Transcription termination factor 1 (Ttf1), Mus musculus

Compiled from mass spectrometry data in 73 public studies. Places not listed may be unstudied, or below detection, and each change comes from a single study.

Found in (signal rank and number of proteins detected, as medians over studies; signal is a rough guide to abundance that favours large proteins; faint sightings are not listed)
forearm bone; #1100 of 6400 (1 study)
femur; #1100 of 6200 (1 study)
pelvis; #1100 of 6100 (1 study)
calvaria; #1000 of 4600 (1 study)
Hepa 1-6 cells; #1500 of 7800 (1 study)
ML-1 cells; #1900 of 7000 (1 study)
naive CD8+ T cells; #2000 of 4700 (2 studies, 1900 to 2100)
naive CD4+ T cells; #2000 of 4500 (1 study)
MH22a cells; #2300 of 6300 (1 study)
B cells; #2800 of 6800 (2 studies, 1500 to 4100)
lymph node T cells; #3000 of 7000 (1 study)
activated CD4+ T cells; #2400 of 4600 (2 studies, 2300 to 2500)
LLC cells; #2700 of 5500 (1 study)
B16-F10 cells; #3300 of 7400 (1 study)
neural stem cells; #2300 of 3400 (1 study)
CGR8 cells; #3200 of 6000 (1 study)
CD4+ T cells; #3500 of 7200 (4 studies, 2600 to 5100)
embryonic stem cells; #3400 of 6600 (10 studies, middle half 3200 to 3600)
mini-oocytes; #3300 of 6000 (1 study)
spermatogonia; #2900 of 4600 (1 study)
mIMCD3 cells; #3100 of 5400 (1 study)
Th2 cells; #3600 of 7200 (2 studies, 2800 to 4400)
CD8+ T cells; #3700 of 6900 (9 studies, middle half 3600 to 4100)
intestinal organoids; #3100 of 4600 (1 study)
activated splenocytes; #3300 of 5000 (1 study)
pluripotent stem cells; #3900 of 7000 (1 study)
Th17 cells; #3800 of 6000 (1 study)
E0771 cells; #3800 of 6000 (1 study)
T cells; #4400 of 7400 (1 study)
colon epithelium (Mus musculus with Citrobacter rodentium); #4100 of 6300 (1 study)
blood progenitor cells; #4700 of 8300 (1 study)
activated B cells; #4500 of 7800 (2 studies, 4500 to 4600)
thymus; #4600 of 8000 (1 study)
liver; #4400 of 7200 (1 study)
IMG microglial cells; #4800 of 7700 (2 studies, 4400 to 5100)
bone marrow inflammatory monocytes; #4400 of 6700 (1 study)
microglia; #4600 of 7000 (1 study)
hepatocytes; #5000 of 7700 (2 studies, 4600 to 5400)
hepatoma cells; #5600 of 8600 (1 study)
somites; #5300 of 7800 (1 study)
colon epithelial cells; #5300 of 7700 (1 study)
posterior presomitic mesoderm; #5400 of 7800 (1 study)
glomeruli; #6000 of 9700 (1 study)

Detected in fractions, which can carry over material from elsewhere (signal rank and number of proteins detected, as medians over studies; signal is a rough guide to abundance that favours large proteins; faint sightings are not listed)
embryonic stem cells, chromatin; #1100 of 6100 (2 studies, 690 to 1400)
pluripotent stem cells, chromatin; #1100 of 5600 (1 study)

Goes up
TLR9 ligand added vs none, in wild-type B cells stimulated with anti-IgM and anti-CD40, in splenic CD23+ B cells from mice, purified and stimulated in vitro: 1.3× (n=4)
TLR9 ligand added vs none, in Rock1 knockout B cells stimulated with anti-IgM and anti-CD40, in splenic CD23+ B cells from mice, purified and stimulated in vitro: 1.3× (n=4)
anti-CD40 + IL-4 (40 h) vs naive, in B cells purified from lymph nodes of adult C57BL/6 mice: 4.9× (n=3)
anti-IgM + anti-CD40 + IL-4 (40 h) vs naive, in B cells purified from lymph nodes of adult C57BL/6 mice: 1.5× (n=3)
anti-IgM + IL-4 (40 h) vs naive, in B cells purified from lymph nodes of adult C57BL/6 mice: 3.7× (n=3)
wild-type C. rodentium-attached cells (6 dpi) vs uninfected, in EpCAM+ colonic epithelial cells sorted from distal colon of C57BL/6 mice: 1.4× (n=3)
CRM12 C. rodentium-attached cells (6 dpi) vs uninfected, in EpCAM+ colonic epithelial cells sorted from distal colon of C57BL/6 mice: 1.5× (n=3)
CCDC134 knockout vs control sgRen, in Hoxb8-immortalized myeloid progenitors from C57BL/6 mice differentiated into macrophages in culture: 4.1× (n=4)
wild-type Citrobacter rodentium infection vs uninfected, in intestinal epithelial cells isolated from the colon of mice: 1.5× (n=2)
zygotene vs leptotene spermatocytes, in sorted male germ cells from mouse testis: 2.8× (n=3)

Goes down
FOXO inhibitor vs none, both under mTOR inhibitor for 5 days, in single pre-implantation mouse embryos: 1.5× (n=4)
CD3/CD28 stimulation for 48 h vs not stimulated, Foxk1 knockout, in CD8+ T cells from wild-type mice: 1.7× (n=4)
72 h of epiblast-like cell induction vs untreated, in mouse embryonic stem cells (E14TG2a) differentiated towards epiblast-like cells: 1.5× (n=4)
CHIR99021 only (PD0325901 withdrawn) for 3 days vs 2iL, in mouse E14Tg2a embryonic stem cells: quantified only in 2iL control (n=3)
96 h vs 0 h, in mouse embryonic stem cell-derived gastruloids: 1.5× (n=3)
120 h vs 0 h, in mouse embryonic stem cell-derived gastruloids: 2.1× (n=3)
IgE, IL-4 and IL-33 vs untreated, in cultured primary mouse mast cells: 1.5× (n=4)
round spermatids vs late diplotene spermatocytes, in sorted male germ cells from mouse testis: 2.1× (n=3)

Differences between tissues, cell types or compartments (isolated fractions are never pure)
sorted mast cells vs total peritoneal exudate cells, in Mus musculus: 2.5× lower (n=6)

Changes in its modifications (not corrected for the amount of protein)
S137 phosphorylation (Q62187): JAK2 V617F vs wild-type JAK2, both untreated, in mouse Ba/F3 pro-B cells expressing JAK2: 1.6× lower (n=4)
S137 phosphorylation (Q62187): EPO vs untreated, wild-type JAK2, in mouse Ba/F3 pro-B cells expressing JAK2: 2.2× lower (n=4)
S437 phosphorylation (Q62187): BVD-523 vs no inhibitor, Erk1 R84S, day 3, in mouse NIH3T3 cell clones stably expressing human Erk1: 2.1× higher (n=3)
S439 phosphorylation (Q62187): JAK2 V617F vs wild-type JAK2, both untreated, in mouse Ba/F3 pro-B cells expressing JAK2: 3.6× higher (n=4)
S439 phosphorylation (Q62187): EPO vs untreated, wild-type JAK2, in mouse Ba/F3 pro-B cells expressing JAK2: 3.6× higher (n=4)
S457 phosphorylation (Q62187): chronic insulin vs untreated, both insulin-stimulated, in mouse 3T3-L1 adipocytes differentiated in culture: 1.9× lower (n=4)
S460 phosphorylation (Q62187): chronic insulin vs untreated, both insulin-stimulated, in mouse 3T3-L1 adipocytes differentiated in culture: 1.7× lower (n=4)